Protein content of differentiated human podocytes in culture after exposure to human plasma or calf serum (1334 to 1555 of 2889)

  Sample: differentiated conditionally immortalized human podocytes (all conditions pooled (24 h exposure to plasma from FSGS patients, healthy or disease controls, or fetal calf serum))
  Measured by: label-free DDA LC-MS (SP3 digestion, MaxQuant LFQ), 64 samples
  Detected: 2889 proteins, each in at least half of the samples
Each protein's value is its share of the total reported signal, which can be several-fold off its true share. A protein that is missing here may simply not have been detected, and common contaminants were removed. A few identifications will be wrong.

rank	gene_name	protein_id	protein_name	abundance (ppm)	seen_in
1334	NAP1L4	Q99733	Nucleosome assembly protein 1-like 4	71	64/64
1335	CPSF6	Q16630	Cleavage and polyadenylation specificity factor subunit 6	71	64/64
1336	GMPPA	Q96IJ6	Mannose-1-phosphate guanylyltransferase regulatory subunit alpha	71	64/64
1337	GLIPR2	Q9H4G4	Golgi-associated plant pathogenesis-related protein 1	70	64/64
1338	GULP1	Q9UBP9	PTB domain-containing engulfment adapter protein 1	70	64/64
1339	POLR2E	P19388	DNA-directed RNA polymerases I, II, and III subunit RPABC1	70	63/64
1340	PRKCA	P17252	Protein kinase C alpha type	70	64/64
1341	UBXN1	Q04323	UBX domain-containing protein 1	70	59/64
1342	FARSA	Q9Y285	Phenylalanine--tRNA ligase alpha subunit	70	64/64
1343	PPP1R7	Q15435	Protein phosphatase 1 regulatory subunit 7	70	62/64
1344	AIMP2	Q13155	Aminoacyl tRNA synthase complex-interacting multifunctional protein 2	70	64/64
1345	FAS	P25445	Tumor necrosis factor receptor superfamily member 6	70	62/64
1346	CD82	P27701	CD82 antigen	69	61/64
1347	ADAM9	Q13443	Disintegrin and metalloproteinase domain-containing protein 9	69	64/64
1348	LGALS3BP	Q08380	Galectin-3-binding protein	69	64/64
1349	GNA11	P29992	Guanine nucleotide-binding protein subunit alpha-11	69	64/64
1350	PPP3CA	Q08209	Protein phosphatase 3 catalytic subunit alpha	69	64/64
1351	HACD3	Q9P035	Very-long-chain (3R)-3-hydroxyacyl-CoA dehydratase 3	69	49/64
1352	STIM1	Q13586	Stromal interaction molecule 1	69	63/64
1353	GOLGA3	Q08378	Golgin subfamily A member 3	69	64/64
1354	HAGH	Q16775	Hydroxyacylglutathione hydrolase, mitochondrial	69	64/64
1355	SEC11A	P67812	Signal peptidase complex catalytic subunit SEC11A	68	62/64
1356	NAA10	P41227	N-alpha-acetyltransferase 10	68	64/64
1357	NPTN	Q9Y639	Neuroplastin	68	64/64
1358	ABR	Q12979	Active breakpoint cluster region-related protein	68	64/64
1359	BTF3L4	Q96K17	Transcription factor BTF3 homolog 4	68	64/64
1360	SERF2	P84101	Small EDRK-rich factor 2	68	63/64
1361	POLR2A	P24928	DNA-directed RNA polymerase II subunit RPB1	68	64/64
1362	MRC2	Q9UBG0	C-type mannose receptor 2	68	64/64
1363	CDKN1A	P38936	Cyclin-dependent kinase inhibitor 1	68	64/64
1364	HMGB3	O15347	High mobility group protein B3	68	64/64
1365	PPP2R5C	Q13362	Serine/threonine-protein phosphatase 2A 56 kDa regulatory subunit gamma isoform	67	63/64
1366	PPFIBP1	Q86W92	Liprin-beta-1	67	64/64
1367	LEMD2	Q8NC56	LEM domain-containing protein 2	67	64/64
1368	ARL8A	Q96BM9	ADP-ribosylation factor-like protein 8A	67	63/64
1369	PBXIP1	Q96AQ6	Pre-B-cell leukemia transcription factor-interacting protein 1	67	63/64
1370	TIMM50	Q3ZCQ8	Mitochondrial import inner membrane translocase subunit TIM50	67	63/64
1371	PDS5A	Q29RF7	Sister chromatid cohesion protein PDS5 homolog A	67	64/64
1372	GFM1	E5KND7	Elongation factor G, mitochondrial	67	64/64
1373	CYCS	P99999	Cytochrome c	67	64/64
1374	CCDC6	Q16204	Coiled-coil domain-containing protein 6	66	64/64
1375	DST	Q03001	Dystonin	66	64/64
1376	COPS5	Q92905	COP9 signalosome complex subunit 5	66	64/64
1377	ERP44	Q9BS26	Endoplasmic reticulum resident protein 44	66	63/64
1378	DDX18	Q9NVP1	ATP-dependent RNA helicase DDX18	66	64/64
1379	CUL2	Q13617	Cullin-2	66	64/64
1380	MAP4K4	O95819	Mitogen-activated protein kinase kinase kinase kinase 4	66	64/64
1381	IFI16	Q16666	Gamma-interferon-inducible protein 16	66	64/64
1382	TP53BP1	Q12888	TP53-binding protein 1	65	64/64
1383	TYMS	P04818	Thymidylate synthase	65	64/64
1384	PPP5C	P53041	Serine/threonine-protein phosphatase 5	65	64/64
1385	ROCK1	Q13464	Rho-associated protein kinase 1	65	64/64
1386	BRI3BP	Q8WY22	BRI3-binding protein	65	62/64
1387	COA3	Q9Y2R0	Cytochrome c oxidase assembly factor 3 homolog, mitochondrial	65	63/64
1388	PPIC	P45877	Peptidyl-prolyl cis-trans isomerase C	65	59/64
1389	SF3A2	Q15428	Splicing factor 3A subunit 2	65	64/64
1390	ARFGEF1	Q9Y6D6	Brefeldin A-inhibited guanine nucleotide-exchange protein 1	65	64/64
1391	COL1A2	P08123	Collagen alpha-2(I) chain	65	64/64
1392	MRPS7	Q9Y2R9	Small ribosomal subunit protein uS7m	65	64/64
1393	AHNAK2	Q8IVF2	Protein AHNAK2	65	64/64
1394	ADSS2	P30520	Adenylosuccinate synthetase isozyme 2	65	64/64
1395	PTCD3	Q96EY7	Small ribosomal subunit protein mS39	64	64/64
1396	TMEM33	P57088	Transmembrane protein 33	64	63/64
1397	MGME1	Q9BQP7	Mitochondrial genome maintenance exonuclease 1	64	64/64
1398	ECPAS	Q5VYK3	Proteasome adapter and scaffold protein ECM29	64	64/64
1399	PLCG1	P19174	1-phosphatidylinositol 4,5-bisphosphate phosphodiesterase gamma-1	64	64/64
1400	PYCR2	Q96C36	Pyrroline-5-carboxylate reductase 2	64	64/64
1401	FKBP10	Q96AY3	Peptidyl-prolyl cis-trans isomerase FKBP10	64	64/64
1402	ADAM10	O14672	Disintegrin and metalloproteinase domain-containing protein 10	64	64/64
1403	ARHGAP29	Q52LW3	Rho GTPase-activating protein 29	63	64/64
1404	TTN	Q8WZ42	Titin	63	43/64
1405	UQCR10	Q9UDW1	Cytochrome b-c1 complex subunit 9	63	54/64
1406	RABGGTA	Q92696	Geranylgeranyl transferase type-2 subunit alpha	63	64/64
1407	ESYT2	H7BXI1	Extended synaptotagmin-2	63	64/64
1408	PCNP	Q8WW12	PEST proteolytic signal-containing nuclear protein	63	63/64
1409	DYSF	O75923	Dysferlin	63	64/64
1410	CPSF7	Q8N684	Cleavage and polyadenylation specificity factor subunit 7	63	64/64
1411	IVD	P26440	Isovaleryl-CoA dehydrogenase, mitochondrial	63	64/64
1412	NAA50	Q9GZZ1	N-alpha-acetyltransferase 50	63	64/64
1413	MTREX	P42285	Exosome RNA helicase MTR4	63	64/64
1414	KIF11	P52732	Kinesin-like protein KIF11	63	64/64
1415	DYNC1LI1	Q9Y6G9	Cytoplasmic dynein 1 light intermediate chain 1	63	64/64
1416	CSTF1	Q05048	Cleavage stimulation factor subunit 1	63	64/64
1417	COL4A2	P08572	Collagen alpha-2(IV) chain	63	63/64
1418	PDHB	P11177	Pyruvate dehydrogenase E1 component subunit beta, mitochondrial	63	64/64
1419	TMED4	Q7Z7H5	Transmembrane emp24 domain-containing protein 4	63	63/64
1420	WASHC2A	Q641Q2	WASH complex subunit 2A	63	64/64
1421	PIN1	Q13526	Peptidyl-prolyl cis-trans isomerase NIMA-interacting 1	63	63/64
1422	FARP1	Q9Y4F1	FERM, ARHGEF and pleckstrin domain-containing protein 1	63	64/64
1423	CHMP1A	Q9HD42	Charged multivesicular body protein 1a	62	64/64
1424	GPS1	Q13098	COP9 signalosome complex subunit 1	62	62/64
1425	NDUFV1	P49821	NADH dehydrogenase [ubiquinone] flavoprotein 1, mitochondrial	62	64/64
1426	IQGAP2	Q13576	Ras GTPase-activating-like protein IQGAP2	62	54/64
1427	RMDN1	Q96DB5	Regulator of microtubule dynamics protein 1	62	64/64
1428	ABCF1	Q8NE71	ATP-binding cassette sub-family F member 1	62	64/64
1429	SERPINB8	P50452	Serpin B8	62	64/64
1430	EIF2AK2	P19525	Interferon-induced, double-stranded RNA-activated protein kinase	62	64/64
1431	PKM2	Q504U3	Pyruvate kinase	62	58/64
1432	PLXNB2	O15031	Plexin-B2	62	64/64
1433	TM9SF4	Q92544	Transmembrane 9 superfamily member 4	62	64/64
1434	MX1	P20591	Interferon-induced GTP-binding protein Mx1	61	64/64
1435	NUP210	Q8TEM1	Nuclear pore membrane glycoprotein 210	61	64/64
1436	IDH3B	O43837	Isocitrate dehydrogenase [NAD] subunit beta, mitochondrial	61	64/64
1437	CYC1	P08574	Cytochrome c1, heme protein, mitochondrial	61	64/64
1438	PTRH2	Q9Y3E5	Peptidyl-tRNA hydrolase 2, mitochondrial	61	64/64
1439	FAHD1	Q6P587	Oxaloacetate tautomerase FAHD1, mitochondrial	61	64/64
1440	STUB1	Q9UNE7	E3 ubiquitin-protein ligase CHIP	61	64/64
1441	MRPL1	Q9BYD6	Large ribosomal subunit protein uL1m	61	64/64
1442	CNOT1	A5YKK6	CCR4-NOT transcription complex subunit 1	61	64/64
1443	RAB13	P51153	Ras-related protein Rab-13	61	64/64
1444	GRHPR	Q9UBQ7	Glyoxylate reductase/hydroxypyruvate reductase	61	64/64
1445	IGF2BP1	Q9NZI8	Insulin-like growth factor 2 mRNA-binding protein 1	61	64/64
1446	SEC24D	O94855	Protein transport protein Sec24D	61	64/64
1447	RHEB	Q15382	GTP-binding protein Rheb	61	63/64
1448	KPNA3	O00505	Importin subunit alpha-4	61	63/64
1449	RPRD1B	Q9NQG5	Regulation of nuclear pre-mRNA domain-containing protein 1B	61	64/64
1450	PTGFRN	Q4QQP8	PTGFRN protein	61	64/64
1451	PPAT	Q06203	Amidophosphoribosyltransferase	61	64/64
1452	SET/SETSIP	Q01105	Protein SET	61	63/64
1453	NUDT5	Q9UKK9	ADP-sugar pyrophosphatase	60	64/64
1454	OSBPL3	Q9H4L5	Oxysterol-binding protein-related protein 3	60	64/64
1455	PPP1R13L	Q8WUF5	RelA-associated inhibitor	60	64/64
1456	AP2S1	P53680	AP-2 complex subunit sigma	60	64/64
1457	C3	P01024	Complement C3	60	64/64
1458	PIP4K2B	P78356	Phosphatidylinositol 5-phosphate 4-kinase type-2 beta	60	64/64
1459	SHTN1	A0MZ66	Shootin-1	60	64/64
1460	ROCK2	O75116	Rho-associated protein kinase 2	60	64/64
1461	FAM98A	Q8NCA5	Protein FAM98A	60	64/64
1462	GNA13	Q14344	Guanine nucleotide-binding protein subunit alpha-13	60	63/64
1463	CD81	P60033	CD81 antigen	60	63/64
1464	CAMK2D	Q13557	Calcium/calmodulin-dependent protein kinase type II subunit delta	60	64/64
1465	ZW10	O43264	Centromere/kinetochore protein zw10 homolog	60	64/64
1466	DNAJB1	P25685	DnaJ homolog subfamily B member 1	59	64/64
1467	CYB5R1	Q9UHQ9	NADH-cytochrome b5 reductase 1	59	64/64
1468	PSMD13	Q9UNM6	26S proteasome non-ATPase regulatory subunit 13	59	64/64
1469	UMPS	P11172	Uridine 5'-monophosphate synthase	59	64/64
1470	TMEM205	Q6UW68	Transmembrane protein 205	59	62/64
1471	SERPINE1	P05121	Plasminogen activator inhibitor 1	59	63/64
1472	TM9SF3	Q9HD45	Transmembrane 9 superfamily member 3	59	63/64
1473	COPS3	Q9UNS2	COP9 signalosome complex subunit 3	58	64/64
1474	WDR5	P61964	WD repeat-containing protein 5	58	62/64
1475	SLC25A4	P12235	ADP/ATP translocase 1	58	64/64
1476	OSTC	Q9NRP0	Oligosaccharyltransferase complex subunit OSTC	58	62/64
1477	TMEM214	Q6NUQ4	Transmembrane protein 214	58	63/64
1478	ME1	P48163	NADP-dependent malic enzyme	58	64/64
1479	PLD3	Q8IV08	5'-3' exonuclease PLD3	58	64/64
1480	PTPN11	Q06124	Tyrosine-protein phosphatase non-receptor type 11	58	64/64
1481	KGD4	P82909	Alpha-ketoglutarate dehydrogenase component 4	58	63/64
1482	FSTL1	Q12841	Follistatin-related protein 1	58	64/64
1483	CCDC9B	Q6ZUT6	Coiled-coil domain-containing protein 9B	58	64/64
1484	SAR1A	Q9NR31	Small COPII coat GTPase SAR1A	58	62/64
1485	HSPA2	P54652	Heat shock-related 70 kDa protein 2	58	64/64
1486	NDUFA8	P51970	NADH dehydrogenase [ubiquinone] 1 alpha subcomplex subunit 8	57	64/64
1487	NUP54	Q7Z3B4	Nucleoporin p54	57	64/64
1488	CDC42BPB	Q9Y5S2	Serine/threonine-protein kinase MRCK beta	57	64/64
1489	DHRS1	Q96LJ7	Dehydrogenase/reductase SDR family member 1	57	64/64
1490	CLPB	Q9H078	Mitochondrial disaggregase	57	63/64
1491	SRPK1	Q96SB4	SRSF protein kinase 1	57	63/64
1492	SCYL1	Q96KG9	N-terminal kinase-like protein	57	64/64
1493	IPO9	Q96P70	Importin-9	57	64/64
1494	RBM12	Q9NTZ6	RNA-binding protein 12	56	63/64
1495	DDX27	Q96GQ7	Probable ATP-dependent RNA helicase DDX27	56	64/64
1496	DRG1	Q9Y295	Developmentally-regulated GTP-binding protein 1	56	64/64
1497	LIN7C	Q9NUP9	Protein lin-7 homolog C	56	64/64
1498	COMT	P21964	Catechol O-methyltransferase	56	61/64
1499	SYNGR2	O43760	Synaptogyrin-2	56	63/64
1500	GOLGA2	Q08379	Golgin subfamily A member 2	56	63/64
1501	CCDC124	Q96CT7	Coiled-coil domain-containing protein 124	56	63/64
1502	SEC16A	O15027	Protein transport protein Sec16A	56	64/64
1503	DIS3	Q9Y2L1	Exosome complex exonuclease RRP44	56	64/64
1504	SPATS2L	Q9NUQ6	SPATS2-like protein	56	63/64
1505	HBS1L	Q9Y450	HBS1-like protein	56	64/64
1506	ATP6V1H	Q9UI12	V-type proton ATPase subunit H	55	64/64
1507	SSR4	P51571	Translocon-associated protein subunit delta	55	63/64
1508	HTATSF1	O43719	17S U2 SnRNP complex component HTATSF1	55	64/64
1509	GATD3	P0DPI2	Glutamine amidotransferase-like class 1 domain-containing protein 3, mitochondrial	55	50/64
1510	AHCYL1	O43865	S-adenosylhomocysteine hydrolase-like protein 1	55	64/64
1511	ANO10	Q9NW15	Anoctamin-10	55	63/64
1512	FTSJ3	Q8IY81	pre-rRNA 2'-O-ribose RNA methyltransferase FTSJ3	55	64/64
1513	ARL3	P36405	ADP-ribosylation factor-like protein 3	55	64/64
1514	GTF2F2	P13984	General transcription factor IIF subunit 2	55	64/64
1515	DAP3	P51398	Small ribosomal subunit protein mS29	55	64/64
1516	RAB8B	Q92930	Ras-related protein Rab-8B	55	64/64
1517	ARL6IP5	O75915	PRA1 family protein 3	55	62/64
1518	PDXK	O00764	Pyridoxal kinase	55	63/64
1519	MTA2	O94776	Metastasis-associated protein MTA2	55	64/64
1520	IDE	P14735	Insulin-degrading enzyme	54	63/64
1521	WDR44	Q5JSH3	WD repeat-containing protein 44	54	64/64
1522	NLN	Q9BYT8	Neurolysin, mitochondrial	54	64/64
1523	YIF1A	O95070	Protein YIF1A	54	58/64
1524	DHRS7	Q9Y394	Dehydrogenase/reductase SDR family member 7	54	63/64
1525	CCDC50	Q8IVM0	Coiled-coil domain-containing protein 50	54	64/64
1526	NF2	P35240	Merlin	54	64/64
1527	LAMP2	P13473	Lysosome-associated membrane glycoprotein 2	53	62/64
1528	GLRX3	O76003	Glutaredoxin-3	53	64/64
1529	UQCRB	P14927	Cytochrome b-c1 complex subunit 7	53	58/64
1530	ERC1	Q8IUD2	ELKS/Rab6-interacting/CAST family member 1	53	64/64
1531	PRPSAP1	Q14558	Phosphoribosyl pyrophosphate synthase-associated protein 1	53	62/64
1532	PRPF40A	O75400	Pre-mRNA-processing factor 40 homolog A	53	64/64
1533	HERC4	Q5GLZ8	Probable E3 ubiquitin-protein ligase HERC4	53	62/64
1534	RFC3	P40938	Replication factor C subunit 3	53	63/64
1535	IDH3A	P50213	Isocitrate dehydrogenase [NAD] subunit alpha, mitochondrial	53	64/64
1536	CDKN2AIP	Q9NXV6	CDKN2A-interacting protein	53	64/64
1537	SETD3	Q86TU7	Actin-histidine N-methyltransferase	53	64/64
1538	ATXN10	Q9UBB4	Ataxin-10	52	64/64
1539	CEMIP2	Q9UHN6	Cell surface hyaluronidase CEMIP2	52	63/64
1540	RAC2	P15153	Ras-related C3 botulinum toxin substrate 2	52	64/64
1541	MAT2B	Q9NZL9	Methionine adenosyltransferase 2 subunit beta	52	64/64
1542	CBFB	Q13951	Core-binding factor subunit beta	52	62/64
1543	SFXN3	Q9BWM7	Sideroflexin-3	52	64/64
1544	DPM1	O60762	Dolichol-phosphate mannosyltransferase subunit 1	52	63/64
1545	MRTO4	Q9UKD2	mRNA turnover protein 4 homolog	52	63/64
1546	TMEM43	Q9BTV4	Transmembrane protein 43	52	64/64
1547	ARFIP1	P53367	Arfaptin-1	52	64/64
1548	MTHFD1L	Q6UB35	Monofunctional C1-tetrahydrofolate synthase, mitochondrial	52	64/64
1549	DDRGK1	Q96HY6	DDRGK domain-containing protein 1	52	62/64
1550	COX2	Q0Z7K3	Cytochrome c oxidase subunit 2	52	59/64
1551	MRPS26	Q9BYN8	Small ribosomal subunit protein mS26	52	63/64
1552	PLRG1	O43660	Pleiotropic regulator 1	52	64/64
1553	PMPCB	O75439	Mitochondrial-processing peptidase subunit beta	51	64/64
1554	PIP4K2C	Q8TBX8	Phosphatidylinositol 5-phosphate 4-kinase type-2 gamma	51	64/64
1555	ATP2B1	P20020	Plasma membrane calcium-transporting ATPase 1	51	64/64